Os01g0739000 – Mitochondrial processing peptidase in Oryza sativa

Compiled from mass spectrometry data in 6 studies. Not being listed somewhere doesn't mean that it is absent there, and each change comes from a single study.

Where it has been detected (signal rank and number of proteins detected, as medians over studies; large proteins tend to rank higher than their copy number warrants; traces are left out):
- shoot (Oryza sativa with Rhizoctonia solani) | rank 670 of 4300 (1 study)
- shoot | rank 690 of 4300 (1 study)
- seed | rank 1000 of 6000 (1 study)
- leaf | rank 1200 of 7700 (4 studies, 420 to 1800)
- seedling | rank 1600 of 4200 (1 study)

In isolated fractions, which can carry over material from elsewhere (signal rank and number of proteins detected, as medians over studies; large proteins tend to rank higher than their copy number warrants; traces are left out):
- shoot, extracellular vesicles (Oryza sativa with Rhizoctonia solani) | rank 310 of 3300 (1 study)
- shoot, extracellular vesicles | rank 500 of 3900 (1 study)

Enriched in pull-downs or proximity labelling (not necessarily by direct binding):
- pull-downs from native extracts of 2-week-old rice seedlings; pull-down from GPX1-overexpressing line vs wild type: 3.6× (n=3)

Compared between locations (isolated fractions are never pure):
- Oryza sativa; seed vs leaf: 2.1× lower (n=3)